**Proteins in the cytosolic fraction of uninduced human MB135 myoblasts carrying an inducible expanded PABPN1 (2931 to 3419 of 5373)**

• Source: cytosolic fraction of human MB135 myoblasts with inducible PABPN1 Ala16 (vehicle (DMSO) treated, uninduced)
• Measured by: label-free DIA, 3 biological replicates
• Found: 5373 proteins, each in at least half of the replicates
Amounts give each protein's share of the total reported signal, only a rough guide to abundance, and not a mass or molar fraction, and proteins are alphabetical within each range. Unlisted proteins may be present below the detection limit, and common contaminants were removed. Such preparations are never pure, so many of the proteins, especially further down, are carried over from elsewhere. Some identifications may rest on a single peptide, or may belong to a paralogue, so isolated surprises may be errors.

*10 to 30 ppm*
• AAR2 [Q9Y312]
• AARS2 [Q5JTZ9] | usual location: mitochondrion
• ABHD11 [Q8NFV4] | usual location: mitochondrion
• ABRAXAS2 [Q15018] | usual location: cytoplasm and nucleus
• ACACA [Q13085] | usual location: cytoplasm and cytosol
• ACBD5 [Q5T8D3] | usual location: peroxisome
• ACIN1 [Q9UKV3] | usual location: nucleus and nucleoplasm
• ACSS2 [Q9NR19] | usual location: cytoplasm and cytosol
• ACTR10 [Q9NZ32] | usual location: cytoplasm and cytoskeleton
• ADARB1 [P78563] | usual location: nucleus and nucleolus
• ADSS1 [Q8N142] | usual location: cytoplasm
• AKAP13 [Q12802] | usual location: cytoplasm and cytosol
• AKT1 [P31749] | usual location: cytoplasm and nucleus
• ALG1 [Q9BT22] | usual location: endoplasmic reticulum
• ANKRD10 [Q9NXR5]
• ANKS1B [Q7Z6G8] | usual location: cytoplasm and nucleus
• ANO6 [Q4KMQ2] | usual location: cell membrane
• AP2S1 [P53680] | usual location: cell membrane and membrane
• APBB2 [Q92870] | usual location: endoplasmic reticulum and Golgi
• APH1A [Q96BI3] | usual location: endoplasmic reticulum and Golgi
• ARAF [P10398]
• ARGLU1 [Q9NWB6] | usual location: nucleus and chromosome
• ARHGAP22 [Q7Z5H3] | usual location: cytoplasm and nucleus
• ARHGAP35 [Q9NRY4] | usual location: cytoplasm and cytoskeleton
• ARPP19 [P56211] | usual location: cytoplasm
• ARSB [P15848] | usual location: lysosome and cell surface
• ATG4B [Q9Y4P1] | usual location: cytoplasm and cytosol
• ATG5 [Q9H1Y0] | usual location: cytoplasm and preautophagosomal structure membrane
• ATG9A [Q7Z3C6] | usual location: preautophagosomal structure membrane and cytoplasmic vesicle
• ATL2 [Q8NHH9] | usual location: endoplasmic reticulum
• ATP12A [P54707] | usual location: apical cell membrane
• ATP2B4 [P23634] | usual location: cell membrane and cell projection
• ATP5IF1 [Q9UII2] | usual location: mitochondrion
• ATP6V0C [P27449] | usual location: cytoplasmic vesicle and clathrin-coated vesicle membrane
• ATXN3 [P54252] | usual location: nucleus and lysosome
• BAD [Q92934] | usual location: mitochondrion and cytoplasm
• BAG5 [Q9UL15]
• BCAP29 [Q9UHQ4] | usual location: endoplasmic reticulum
• BCAS3 [Q9H6U6] | usual location: nucleus and cytoplasm
• BMS1 [Q14692] | usual location: nucleus and nucleolus
• BNIP1 [Q12981] | usual location: endoplasmic reticulum and mitochondrion
• BRCC3 [P46736] | usual location: nucleus and cytoplasm
• BTN3A3 [O00478] | usual location: cell membrane
• BYSL [Q13895] | usual location: cytoplasm and nucleus
• C11orf98 [E9PRG8]
• CA5B [Q9Y2D0] | usual location: mitochondrion
• CACNA2D1 [P54289] | usual location: membrane and cell membrane
• CALCOCO2 [Q13137] | usual location: cytoplasm and perinuclear region
• CASK [O14936] | usual location: nucleus and cytoplasm
• CC2D1A [Q6P1N0] | usual location: cytoplasm and nucleus
• CCDC134 [Q9H6E4] | usual location: endoplasmic reticulum and secreted
• CCDC80 [Q76M96] | usual location: secreted and extracellular space
• CCDC88A [Q3V6T2] | usual location: cell membrane and cytoplasm
• CCDC93 [Q567U6] | usual location: early endosome
• CCDC9B [Q6ZUT6]
• CCNA2 [P20248] | usual location: nucleus and cytoplasm
• CCND1 [P24385] | usual location: nucleus and cytoplasm
• CD99 [P14209] | usual location: membrane
• CDC42EP4 [Q9H3Q1] | usual location: endomembrane system and cytoplasm
• CDC5L [Q99459] | usual location: nucleus and cytoplasm
• CDK13/CDK12 [Q14004] | usual location: nucleus
• CDKAL1 [Q5VV42] | usual location: endoplasmic reticulum
• CERT1 [Q9Y5P4] | usual location: cytoplasm and Golgi
• CGGBP1 [Q9UFW8] | usual location: nucleus
• CHD4 [Q14839] | usual location: nucleus and cytoplasm
• CHMP1A [Q9HD42] | usual location: cytoplasm and endosome membrane
• CHMP4A [Q9BY43] | usual location: cytoplasmic vesicle membrane and late endosome membrane
• CHST14 [Q8NCH0] | usual location: Golgi
• CIAO2B [Q9Y3D0] | usual location: nucleus and cytoplasm
• CIT [O14578] | usual location: cytoplasm
• CKAP2 [Q8WWK9] | usual location: cytoplasm and cytoskeleton
• CLIP1 [P30622] | usual location: cytoplasm and cytoskeleton
• CLPB [Q9H078] | usual location: mitochondrion
• CNOT10 [Q9H9A5] | usual location: cytoplasm and nucleus
• CNOT11 [Q9UKZ1] | usual location: cytoplasm and nucleus
• CNPY4 [Q8N129] | usual location: secreted
• CNRIP1 [Q96F85]
• COG4 [Q9H9E3] | usual location: cytoplasm and cytosol
• COG7 [P83436] | usual location: Golgi
• COL8A1 [P27658] | usual location: secreted and extracellular space
• COMMD6 [Q7Z4G1] | usual location: nucleus and cytoplasm
• COMMD9 [Q9P000] | usual location: nucleus and cytoplasmic vesicle
• COPS7B [Q9H9Q2] | usual location: cytoplasm and nucleus
• COPZ2 [Q9P299] | usual location: cytoplasm and endoplasmic reticulum
• COX6C [P09669] | usual location: mitochondrion
• CPT2 [P23786] | usual location: mitochondrion
• CRAT [P43155] | usual location: endoplasmic reticulum and peroxisome
• CRYZL1 [O95825] | usual location: early endosome
• CSNK2A2 [P19784] | usual location: nucleus and cytoplasm
• CSTF2/CSTF2T [P33240] | usual location: nucleus
• CSTF3 [Q12996] | usual location: nucleus
• CTDNEP1 [O95476] | usual location: endoplasmic reticulum and nucleus
• CTSH [P09668] | usual location: lysosome
• CWC27 [Q6UX04] | usual location: nucleus
• CYLD [Q9NQC7] | usual location: cytoplasm and perinuclear region
• CYTH2 [Q99418] | usual location: cell membrane and cytoplasm
• DBT [P11182] | usual location: mitochondrion
• DCAF1 [Q9Y4B6] | usual location: cytoplasm and nucleus
• DDI2 [Q5TDH0] | usual location: cytoplasm and cytosol
• DDR2 [Q16832] | usual location: cell membrane
• DDX11 [Q96FC9] | usual location: nucleus and nucleolus
• DDX24 [Q9GZR7] | usual location: cytoplasm and nucleus
• DDX50/DDX21 [Q9BQ39] | usual location: nucleus and nucleolus
• DEPDC7 [Q96QD5]
• DERPC [P0CG12] | usual location: nucleus
• DHRS1 [Q96LJ7] | usual location: endoplasmic reticulum
• DIMT1 [Q9UNQ2] | usual location: nucleus and nucleoplasm
• DNAJC2 [Q99543] | usual location: nucleus and cytoplasm
• DNAJC5 [Q9H3Z4] | usual location: cytoplasm and cytosol
• DNASE1L1 [P49184] | usual location: endoplasmic reticulum
• DOCK10 [Q96BY6] | usual location: nucleus and cytoplasm
• DOHH [Q9BU89]
• DPYSL4/DPYSL3 [O14531] | usual location: cytoplasm
• DUS3L [Q96G46]
• DUSP12 [Q9UNI6] | usual location: nucleus and cytoplasm
• DVL3 [Q92997] | usual location: cytoplasm
• DYNLT3 [P51808] | usual location: nucleus and cytoplasm
• EARS2 [Q5JPH6] | usual location: mitochondrion
• EFCAB14 [O75071]
• EHHADH [Q08426] | usual location: peroxisome
• EIF2B4 [Q9UI10] | usual location: cytoplasm and cytosol
• EIF2D [P41214] | usual location: cytoplasm
• ELAC2 [Q9BQ52] | usual location: mitochondrion and nucleus
• ELF2 [Q15723] | usual location: nucleus
• ELOVL1 [Q9BW60] | usual location: endoplasmic reticulum
• ELP5 [Q8TE02] | usual location: nucleus and cytoplasm
• EMC10 [Q5UCC4] | usual location: endoplasmic reticulum and secreted
• EML1/EML2 [O00423] | usual location: cytoplasm and perinuclear region
• EML3 [Q32P44] | usual location: cytoplasm and cytoskeleton
• ENG [P17813] | usual location: cell membrane
• ENY2 [Q9NPA8] | usual location: nucleus and nucleoplasm
• ERBIN [Q96RT1] | usual location: cell junction and hemidesmosome
• ERGIC2 [Q96RQ1] | usual location: endoplasmic reticulum and Golgi
• ERMP1 [Q7Z2K6] | usual location: endoplasmic reticulum
• EXOC8 [Q8IYI6] | usual location: cytoplasm and perinuclear region
• EXOSC7 [Q15024] | usual location: nucleus and nucleolus
• FAM114A2 [Q9NRY5]
• FAM136A [Q96C01]
• FAT1 [Q14517] | usual location: cell membrane and nucleus
• FKBP11 [Q9NYL4] | usual location: membrane
• FMNL3 [Q8IVF7] | usual location: cytoplasm and cell membrane
• FOCAD [Q5VW36] | usual location: cell junction and focal adhesion
• FOXO1 [Q12778] | usual location: cytoplasm and nucleus
• FRYL [O94915]
• FUT8 [Q9BYC5] | usual location: Golgi
• FYCO1 [Q9BQS8] | usual location: cytoplasmic vesicle and autophagosome
• G3BP2 [Q9UN86] | usual location: cytoplasm and stress granule
• GALNT1 [Q10472] | usual location: Golgi and secreted
• GCDH [Q92947] | usual location: mitochondrion
• GNAQ [P50148] | usual location: cell membrane and Golgi
• GNPAT [O15228] | usual location: peroxisome
• GOLGA2 [Q08379] | usual location: Golgi and endoplasmic reticulum
• GOLGB1 [Q14789] | usual location: Golgi
• GOLIM4 [O00461] | usual location: Golgi and endosome membrane
• GOSR1 [O95249] | usual location: Golgi
• GPD1L [Q8N335] | usual location: cytoplasm
• GPKOW [Q92917] | usual location: nucleus
• GPN3 [Q9UHW5]
• GPR180 [Q86V85] | usual location: membrane
• GPX7 [Q96SL4] | usual location: secreted
• GRK2 [P25098] | usual location: cytoplasm and cell membrane
• GSDMD [P57764] | usual location: cytoplasm and cytosol
• GTF3C3 [Q9Y5Q9] | usual location: nucleus
• GTPBP4 [Q9BZE4] | usual location: nucleus and nucleolus
• H2AZ1/H2AZ2 [P0C0S5] | usual location: nucleus and chromosome
• HACL1 [Q9UJ83] | usual location: peroxisome
• HINT1 [P49773] | usual location: cytoplasm and nucleus
• HLTF [Q14527] | usual location: cytoplasm and nucleus
• HNRNPLL [Q8WVV9]
• HOMER3 [Q9NSC5] | usual location: cytoplasm and postsynaptic density
• HS1BP3 [Q53T59]
• ICMT [O60725] | usual location: endoplasmic reticulum
• IDH3G [P51553] | usual location: mitochondrion
• IFIT5 [Q13325] | usual location: cell projection and ruffle membrane
• IGFBP7 [Q16270] | usual location: secreted
• IK [Q13123] | usual location: nucleus and nucleoplasm
• IQGAP3 [Q86VI3]
• IRF2BP1 [Q8IU81] | usual location: nucleus
• IRS1 [P35568] | usual location: cytoplasm and nucleus
• ITCH [Q96J02] | usual location: cell membrane and cytoplasm
• ITGA1 [P56199] | usual location: membrane
• ITGB2 [P05107] | usual location: cell membrane and membrane raft
• ITPR3 [Q14573] | usual location: endoplasmic reticulum and cytoplasmic vesicle
• ITPRIP [Q8IWB1] | usual location: cell membrane and nucleus
• IWS1 [Q96ST2] | usual location: nucleus
• JUP/CTNNB1 [P14923] | usual location: cell junction and adherens junction
• KEAP1 [Q14145] | usual location: cytoplasm and nucleus
• KIAA2013 [Q8IYS2] | usual location: membrane
• KIF11 [P52732] | usual location: cytoplasm and cytoskeleton
• KIF13A/KIF13B [Q9H1H9] | usual location: cytoplasm and cytoskeleton
• KIF1B [O60333] | usual location: cytoplasm and cytoskeleton
• KIRREL1 [Q96J84] | usual location: cell membrane
• KNSTRN [Q9Y448] | usual location: nucleus and chromosome
• KNTC1 [P50748] | usual location: cytoplasm and nucleus
• LARP7 [Q4G0J3] | usual location: nucleus and nucleoplasm
• LCMT1 [Q9UIC8]
• LEMD3 [Q9Y2U8] | usual location: nucleus
• LMAN2L [Q9H0V9] | usual location: endoplasmic reticulum and Golgi
• LPAR1 [Q92633] | usual location: cell surface and cell membrane
• LTBP2 [Q14767] | usual location: secreted and extracellular space
• LTN1 [O94822] | usual location: cytoplasm and cytosol
• LYPLAL1 [Q5VWZ2] | usual location: cytoplasm and cytosol
• LZIC [Q8WZA0]
• LZTFL1 [Q9NQ48] | usual location: cytoplasm
• MAD1L1 [Q9Y6D9] | usual location: nucleus and chromosome
• MAN2B1 [O00754] | usual location: lysosome
• MAP1LC3B2/MAP1LC3B [A6NCE7] | usual location: cytoplasmic vesicle and autophagosome membrane
• MAPK8/MAPK9 [P45983] | usual location: cytoplasm and nucleus
• MAPK9 [P45984] | usual location: cytoplasm and nucleus
• MARCHF5 [Q9NX47] | usual location: mitochondrion and endoplasmic reticulum
• MARK3 [P27448] | usual location: cell membrane and cell projection
• MARVELD1 [Q9BSK0] | usual location: cell membrane and cytoplasm
• MBD2 [Q9UBB5] | usual location: nucleus and chromosome
• MCAM [P43121] | usual location: membrane
• MCCC2 [Q9HCC0] | usual location: mitochondrion
• MCRIP1 [C9JLW8] | usual location: nucleus and cytoplasm
• ME1 [P48163] | usual location: cytoplasm
• MFN2 [O95140] | usual location: mitochondrion
• MFSD1 [Q9H3U5] | usual location: lysosome
• MFSD10 [Q14728] | usual location: nucleus and cell membrane
• MGAT2 [Q10469] | usual location: Golgi
• MGMT [P16455] | usual location: nucleus
• Mgu [P10746] | usual location: cytoplasm and cytosol
• MIA3 [Q5JRA6] | usual location: endoplasmic reticulum
• MICAL3/MICAL1 [Q7RTP6] | usual location: cytoplasm and cell cortex
• MIER1 [Q8N108] | usual location: nucleus and cytoplasm
• MIOS [Q9NXC5] | usual location: lysosome
• MKRN2 [Q9H000] | usual location: cytoplasm and nucleus
• MMAB [Q96EY8] | usual location: mitochondrion
• MMP2 [P08253] | usual location: secreted and extracellular space
• MORF4L1 [Q9UBU8] | usual location: nucleus
• MORF4L2/MORF4L1 [Q15014] | usual location: nucleus
• MPST [P25325] | usual location: cytoplasm and mitochondrion
• MPZL1 [O95297] | usual location: membrane
• MRFAP1 [Q9Y605] | usual location: nucleus and cytoplasm
• MRPL13 [Q9BYD1] | usual location: mitochondrion
• MRPL18 [Q9H0U6] | usual location: mitochondrion
• MRPL34 [Q9BQ48] | usual location: mitochondrion
• MRPL46 [Q9H2W6] | usual location: mitochondrion
• MRPL48 [Q96GC5] | usual location: mitochondrion
• MRPS11 [P82912] | usual location: mitochondrion
• MRPS2 [Q9Y399] | usual location: mitochondrion
• MRPS25 [P82663] | usual location: mitochondrion
• MRPS26 [Q9BYN8] | usual location: mitochondrion
• MRPS30 [Q9NP92] | usual location: mitochondrion
• MRPS34 [P82930] | usual location: mitochondrion
• MRPS35 [P82673] | usual location: mitochondrion
• MRRF [Q96E11] | usual location: mitochondrion
• MT-ND1 [P03886] | usual location: mitochondrion
• MT-ND5 [P03915] | usual location: mitochondrion
• MTFR1L [Q9H019] | usual location: mitochondrion
• MTIF2 [P46199] | usual location: mitochondrion
• MTMR9 [Q96QG7] | usual location: cytoplasm and cell projection
• MVB12A [Q96EY5] | usual location: cytoplasm and nucleus
• MYO5A [Q9Y4I1]
• MYO6 [Q9UM54] | usual location: Golgi and nucleus
• NACC1 [Q96RE7] | usual location: nucleus and cytoplasm
• NACC2/NACC1 [Q96BF6] | usual location: nucleus
• NAGA [P17050] | usual location: lysosome
• NCAPH [Q15003] | usual location: nucleus and cytoplasm
• NCK2/NCK1 [O43639] | usual location: cytoplasm and endoplasmic reticulum
• NDUFB7 [P17568] | usual location: mitochondrion
• NDUFB8 [O95169] | usual location: mitochondrion
• NEDD4 [P46934] | usual location: cytoplasm and nucleus
• NEDD4L [Q96PU5] | usual location: cytoplasm and Golgi
• NEK7 [Q8TDX7] | usual location: nucleus and cytoplasm
• NELFA [Q9H3P2] | usual location: nucleus
• NEU1 [Q99519] | usual location: lysosome and cell membrane
• NFKB1 [P19838] | usual location: cytoplasm and nucleus
• NFKB2 [Q00653] | usual location: nucleus and cytoplasm
• NHSL1 [Q5SYE7]
• NMNAT1 [Q9HAN9] | usual location: nucleus
• NOSIP [Q9Y314] | usual location: cytoplasm and nucleus
• NPR3 [P17342] | usual location: cell membrane
• NUDT11 [Q96G61] | usual location: cytoplasm
• NUDT4B/NUDT4 [A0A024RBG1] | usual location: cytoplasm
• NUP153 [P49790] | usual location: nucleus and nuclear pore complex
• NUP205 [Q92621] | usual location: nucleus and nuclear pore complex
• NUP214 [P35658] | usual location: nucleus and nuclear pore complex
• NUP35 [Q8NFH5] | usual location: nucleus and nuclear pore complex
• NUP37 [Q8NFH4] | usual location: chromosome and centromere
• NUP62 [P37198] | usual location: nucleus and nuclear pore complex
• NUP85 [Q9BW27] | usual location: nucleus and nuclear pore complex
• OGA [O60502] | usual location: nucleus and cytoplasm
• OGFOD1 [Q8N543] | usual location: cytoplasm and nucleus
• OSBPL10 [Q9BXB5] | usual location: cytoplasm and cytoskeleton
• OSBPL11/OSBPL10 [Q9BXB4] | usual location: late endosome membrane and Golgi
• OSBPL5 [Q9H0X9] | usual location: endoplasmic reticulum
• OSBPL8 [Q9BZF1] | usual location: endoplasmic reticulum and nucleus
• OTUD6B [Q8N6M0]
• OXA1L [Q15070] | usual location: mitochondrion
• PACSIN3 [Q9UKS6] | usual location: cytoplasm and cell membrane
• PAF1 [Q8N7H5] | usual location: nucleus
• PALS2 [Q9NZW5] | usual location: membrane
• PANK2 [Q9BZ23] | usual location: mitochondrion and nucleus
• PAPSS2 [O95340]
• PARN [O95453] | usual location: nucleus and cytoplasm
• PATL1 [Q86TB9] | usual location: cytoplasm and p-body
• PBX1/PBX2 [P40424] | usual location: nucleus
• PC [P11498] | usual location: mitochondrion
• PCBP4 [P57723] | usual location: cytoplasm
• PDRG1 [Q9NUG6] | usual location: cytoplasm
• PDS5A [Q29RF7] | usual location: nucleus
• PHLDB1 [Q86UU1]
• PIP4K2A/PIP4K2B [P48426] | usual location: cell membrane and nucleus
• PKD2 [Q13563] | usual location: cell projection and cilium membrane
• PKN1 [Q16512] | usual location: cytoplasm and nucleus
• PLPP3 [O14495] | usual location: cell membrane and basolateral cell membrane
• PLS1 [Q14651] | usual location: cytoplasm and cell projection
• PLXNA1 [Q9UIW2] | usual location: cell membrane
• PNKP [Q96T60] | usual location: nucleus and chromosome
• PNO1 [Q9NRX1] | usual location: nucleus and nucleolus
• PNPLA2 [Q96AD5] | usual location: lipid droplet and cell membrane
• PNPT1 [Q8TCS8] | usual location: cytoplasm and mitochondrion
• POGLUT1 [Q8NBL1] | usual location: endoplasmic reticulum
• POGLUT2 [Q6UW63] | usual location: endoplasmic reticulum
• POLR2L [P62875] | usual location: nucleus and nucleolus
• PPAT [Q06203]
• PPFIA1 [Q13136] | usual location: cytoplasm and cell cortex
• PPIH [O43447] | usual location: nucleus and cytoplasm
• PPP1R21 [Q6ZMI0] | usual location: early endosome
• PPP2R5C [Q13362] | usual location: nucleus and chromosome
• PPP2R5E [Q16537] | usual location: cytoplasm
• PPP4R1 [Q8TF05]
• PPP4R3A [Q6IN85] | usual location: cytoplasm and cytoskeleton
• PPP6R1 [Q9UPN7] | usual location: cytoplasm
• PRKACB [P22694] | usual location: cytoplasm and cell membrane
• PROCR [Q9UNN8] | usual location: membrane
• PRPF31 [Q8WWY3] | usual location: nucleus and cajal body
• PRPS1 [P60891]
• PRPSAP1 [Q14558]
• PRXL2B [Q8TBF2] | usual location: cytoplasm and cytosol
• PSME4 [Q14997] | usual location: cytoplasm and cytosol
• PSMG1 [O95456] | usual location: cytoplasm and endoplasmic reticulum
• PTGR3 [Q8N4Q0] | usual location: peroxisome
• PTPRG [P23470] | usual location: membrane
• PTTG1IP [P53801] | usual location: membrane and cytoplasm
• PVR [P15151] | usual location: cell membrane and secreted
• QSOX2 [Q6ZRP7] | usual location: membrane and secreted
• RAB3B [P20337] | usual location: cell membrane and Golgi
• RAB4A [P20338] | usual location: membrane and cytoplasm
• RAB9A [P51151] | usual location: cell membrane and endoplasmic reticulum
• RABGGTB [P53611]
• RABL6 [Q3YEC7] | usual location: cytoplasm and nucleus
• RAE1 [P78406] | usual location: cytoplasm and nucleus
• RAF1/ARAF [P04049] | usual location: cytoplasm and cell membrane
• RANBP2 [P49792] | usual location: nucleus and nuclear pore complex
• RAP1A [P62834] | usual location: cell membrane and cytoplasm
• RAPSN [Q13702] | usual location: cell membrane and postsynaptic cell membrane
• RBFOX2/RBFOX1 [O43251] | usual location: nucleus and cytoplasm
• RBM10 [P98175] | usual location: nucleus
• RBM12B [Q8IXT5]
• RBM25 [P49756] | usual location: nucleus and cytoplasm
• RBM26 [Q5T8P6]
• RBMS2 [Q15434] | usual location: nucleus
• RBMS3 [Q6XE24] | usual location: cytoplasm
• RHOG [P84095] | usual location: cell membrane
• RIPK1 [Q13546] | usual location: cytoplasm and cell membrane
• RNASEH2B [Q5TBB1] | usual location: nucleus
• RNASEH2C [Q8TDP1] | usual location: nucleus
• RNF126 [Q9BV68] | usual location: cytoplasm and nucleus
• RNF20 [Q5VTR2] | usual location: nucleus
• RNF40 [O75150] | usual location: nucleus
• RNPS1 [Q15287] | usual location: nucleus and cytoplasm
• RPAP1 [Q9BWH6] | usual location: nucleus
• RRP12 [Q5JTH9] | usual location: nucleus and nucleolus
• RTF1 [Q92541] | usual location: nucleus and nucleoplasm
• SAMD9 [Q5K651] | usual location: cytoplasm
• SARDH [Q9UL12] | usual location: mitochondrion
• SCAF8 [Q9UPN6] | usual location: nucleus
• SCD5 [Q86SK9] | usual location: endoplasmic reticulum
• SCN5A [Q14524] | usual location: cell membrane and cytoplasm
• SCYL2 [Q6P3W7] | usual location: cytoplasmic vesicle and clathrin-coated vesicle
• SDF2 [Q99470] | usual location: secreted
• SDF4 [Q9BRK5] | usual location: Golgi and cytoplasm
• SDHC [Q99643] | usual location: mitochondrion
• SEH1L [Q96EE3] | usual location: chromosome and centromere
• SELENOS [Q9BQE4] | usual location: endoplasmic reticulum and cytoplasm
• SEMA7A [O75326] | usual location: cell membrane
• SEPTIN5 [Q99719] | usual location: cytoplasm and cytoskeleton
• SF3A2 [Q15428] | usual location: nucleus
• SF3B4 [Q15427] | usual location: nucleus
• SGCA [Q16586] | usual location: cell membrane and sarcolemma
• SH3GLB2 [Q9NR46] | usual location: cytoplasm
• SH3KBP1 [Q96B97] | usual location: cytoplasm and cytoskeleton
• SLC16A2 [P36021] | usual location: cell membrane and apical cell membrane
• SLC25A15 [Q9Y619] | usual location: mitochondrion
• SLC25A22 [Q9H936] | usual location: mitochondrion
• SLC27A1 [Q6PCB7] | usual location: cell membrane and endomembrane system
• SLC27A4 [Q6P1M0] | usual location: endoplasmic reticulum
• SLC30A1 [Q9Y6M5] | usual location: cell membrane and basolateral cell membrane
• SLC34A3 [Q8N130] | usual location: apical cell membrane
• SLC35D1 [Q9NTN3] | usual location: endoplasmic reticulum
• SMC1A [Q14683] | usual location: nucleus and chromosome
• SMG9 [Q9H0W8]
• SMNDC1 [O75940] | usual location: nucleus and cajal body
• SNF8 [Q96H20] | usual location: cytoplasm and endosome membrane
• SNX33 [Q8WV41] | usual location: cytoplasm and cytosol
• SP100 [P23497] | usual location: nucleus and pml body
• SP9 [P0CG40] | usual location: nucleus
• SPC25 [Q9HBM1] | usual location: nucleus and chromosome
• SPRYD7 [Q5W111]
• SPTLC2 [O15270] | usual location: endoplasmic reticulum
• SREK1 [Q8WXA9] | usual location: nucleus
• SRSF10 [O75494] | usual location: nucleus and cytoplasm
• SSU72 [Q9NP77] | usual location: nucleus and cytoplasm
• STAM2/STAM [O75886] | usual location: cytoplasm and early endosome membrane
• STAT5B [P51692] | usual location: cytoplasm and nucleus
• STK38 [Q15208] | usual location: nucleus and cytoplasm
• STX10 [O60499] | usual location: Golgi
• STX2 [P32856] | usual location: membrane
• STX5 [Q13190] | usual location: endoplasmic reticulum and Golgi
• STX8 [Q9UNK0] | usual location: membrane
• SURF1 [Q15526] | usual location: mitochondrion
• SYAP1 [Q96A49] | usual location: cytoplasm and perinuclear region
• TBC1D10B [Q4KMP7] | usual location: cytoplasm and cell membrane
• TBC1D2 [Q9BYX2] | usual location: cytoplasm and cytoplasmic vesicle
• TCAF2 [A6NFQ2] | usual location: cell membrane
• TCF25 [Q9BQ70] | usual location: nucleus and cytoplasm
• TCP11L1 [Q9NUJ3]
• TDP1 [Q9NUW8] | usual location: nucleus and cytoplasm
• TERF2IP [Q9NYB0] | usual location: nucleus and cytoplasm
• TGM2 [P21980] | usual location: cytoplasm and cytosol
• THEM6 [Q8WUY1] | usual location: secreted
• THOC3 [Q96J01] | usual location: nucleus
• TIMM17B [O60830] | usual location: mitochondrion
• TIMM22 [Q9Y584] | usual location: mitochondrion
• TIMMDC1 [Q9NPL8] | usual location: mitochondrion
• TK1 [P04183] | usual location: cytoplasm
• TMEM14C [Q9P0S9] | usual location: mitochondrion
• TMEM165 [Q9HC07] | usual location: Golgi
• TMEM192 [Q8IY95] | usual location: lysosome and late endosome
• TMEM41A [Q96HV5] | usual location: membrane
• TNFAIP2 [Q03169]
• TNIP1 [Q15025] | usual location: cytoplasm and nucleus
• TNNI1 [P19237]
• TOP2A/TOP2B [P11388] | usual location: cytoplasm and nucleus
• TOR1A [O14656] | usual location: endoplasmic reticulum and nucleus
• TOR1B [O14657] | usual location: endoplasmic reticulum and nucleus
• TRA2A [Q13595] | usual location: nucleus
• TRAF2 [Q12933] | usual location: cytoplasm
• TRAPPC2/TRAPPC2B [P0DI81] | usual location: cytoplasm and perinuclear region
• TRAPPC2L [Q9UL33] | usual location: cytoplasm and perinuclear region
• TRIM16 [O95361] | usual location: cytoplasm
• TRIM22 [Q8IYM9] | usual location: cytoplasm and nucleus
• TRIM32 [Q13049] | usual location: cytoplasm and mitochondrion
• TSC2 [P49815] | usual location: lysosome and cytoplasm
• TTC39C [Q8N584]
• TTN [Q8WZ42] | usual location: cytoplasm and nucleus
• TUBGCP2 [Q9BSJ2] | usual location: cytoplasm and cytoskeleton
• TUBGCP6 [Q96RT7] | usual location: cytoplasm and cytoskeleton
• TXNRD2 [Q9NNW7] | usual location: mitochondrion
• UBE2G2 [P60604] | usual location: endoplasmic reticulum and lipid droplet
• UBE2O [Q9C0C9] | usual location: cytoplasm and nucleus
• UBE2Q2 [Q8WVN8] | usual location: cytoplasm
• UBE2S [Q16763]
• UBE4A [Q14139] | usual location: cytoplasm
• UCHL1 [P09936] | usual location: cytoplasm and endoplasmic reticulum
• UEVLD [Q8IX04]
• USE1 [Q9NZ43] | usual location: endoplasmic reticulum
• USP4/USP15 [Q13107] | usual location: cytoplasm and nucleus
• VANGL1 [Q8TAA9] | usual location: cell membrane
• VPS13C [Q709C8] | usual location: mitochondrion and lipid droplet
• VPS33A [Q96AX1] | usual location: cytoplasmic vesicle and late endosome membrane
• VPS35L [Q7Z3J2] | usual location: membrane and endosome
• VPS51 [Q9UID3] | usual location: Golgi and recycling endosome
• VPS53 [Q5VIR6] | usual location: Golgi and endosome membrane
• VTI1A [Q96AJ9] | usual location: cytoplasmic vesicle and Golgi
• VTI1B [Q9UEU0] | usual location: early endosome membrane and late endosome membrane
• VWA8 [A3KMH1] | usual location: mitochondrion and peroxisome
• WAPL [Q7Z5K2] | usual location: nucleus and chromosome
• WASH3P/WASH2P [C4AMC7] | usual location: early endosome and early endosome membrane
• WBP11 [Q9Y2W2] | usual location: nucleus and cytoplasm
• WDR13 [Q9H1Z4] | usual location: nucleus
• WDR26 [Q9H7D7] | usual location: cytoplasm and nucleus
• WDR5 [P61964] | usual location: nucleus
• WDR55 [Q9H6Y2] | usual location: nucleus and nucleolus
• WDR70 [Q9NW82]
• WDR76 [Q9H967]
• WFS1 [O76024] | usual location: endoplasmic reticulum and cytoplasmic vesicle
• XRCC1 [P18887] | usual location: nucleus and chromosome
• YES1/SRC [P07947] | usual location: cell membrane and cytoplasm
• ZBTB43 [O43298] | usual location: nucleus
• ZC3H7B [Q9UGR2] | usual location: nucleus
• ZDHHC20 [Q5W0Z9] | usual location: Golgi and cell membrane
• ZMIZ1 [Q9ULJ6] | usual location: nucleus and nucleoplasm
• ZNF316 [A6NFI3] | usual location: nucleus
• ZNF622 [Q969S3] | usual location: cytoplasm and nucleus
• ZNF706 [Q9Y5V0] | usual location: cytoplasm and nucleus